**LOC103631970, Putative carboxylesterase 15, Zea mays**

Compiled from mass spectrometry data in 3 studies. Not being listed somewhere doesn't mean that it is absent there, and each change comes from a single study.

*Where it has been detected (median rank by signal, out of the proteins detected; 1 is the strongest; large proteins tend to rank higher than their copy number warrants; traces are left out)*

root (Zea mays with Herbaspirillum seropedicae) [rank 530 of 1000 (1 study)]
root [rank 1300 of 3700 (2 studies, 970 to 1600)]

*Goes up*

roots of greenhouse-grown maize plants inoculated with Andropogon virginicus soil rhizobiota | live vs autoclaved Andropogon inoculum, both under ambient moisture | 2.5-fold (n=3)